## THUMPD1, THUMP domain containing 1, Gallus gallus

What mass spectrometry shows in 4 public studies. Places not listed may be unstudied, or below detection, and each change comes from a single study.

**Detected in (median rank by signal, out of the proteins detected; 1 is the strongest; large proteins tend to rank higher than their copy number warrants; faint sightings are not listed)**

- DT40 cells | #1800 of 5100 (2 studies, 1800 to 1900)
- liver | #3500 of 5300 (1 study)
- brain | #3900 of 6300 (1 study)

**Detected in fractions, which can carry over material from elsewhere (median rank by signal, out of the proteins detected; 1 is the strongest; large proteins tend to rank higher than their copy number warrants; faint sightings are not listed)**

- DT40 cells, chromatin | #1300 of 5700 (1 study)